# Oligopeptide permease, peptide-binding protein (opp-1A), Staphylococcus aureus [A0A0H2XH66]

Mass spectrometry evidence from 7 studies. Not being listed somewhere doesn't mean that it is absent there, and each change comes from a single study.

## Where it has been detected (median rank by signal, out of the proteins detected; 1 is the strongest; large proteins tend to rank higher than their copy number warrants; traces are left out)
  cultured cells | rank 580 of 1500 (7 studies, 370 to 900)

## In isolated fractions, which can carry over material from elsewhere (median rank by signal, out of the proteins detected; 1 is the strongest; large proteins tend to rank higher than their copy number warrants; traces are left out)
  cultured cells, culture medium | rank 280 of 1400 (1 study)

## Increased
  Staphylococcus aureus USA300 LAC wild-type cells grown in TSB | 500 µM 2,2-dipyridyl (6 h) vs untreated | 10x (n=3)

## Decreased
  secreted proteins from Staphylococcus aureus USA300 LAC cultures grown in TSB | 16 h vs 3 h of growth | 1.7x (n=4)
  Staphylococcus aureus USA300 JE2 cultures in BHI broth | cefazolin (16 µg/mL) vs untreated | 4.5x (n=3)